## GDI2, Rab GDP dissociation inhibitor in Cavia porcellus

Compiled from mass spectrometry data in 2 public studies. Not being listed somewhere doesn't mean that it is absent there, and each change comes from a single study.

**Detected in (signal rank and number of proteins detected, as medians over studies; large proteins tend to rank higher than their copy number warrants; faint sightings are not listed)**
• choroid  rank 94 of 6700 (1 study)
• sclera  rank 92 of 6100 (1 study)
• retina  rank 410 of 6600 (1 study)
• cochlea  rank 250 of 1300 (1 study)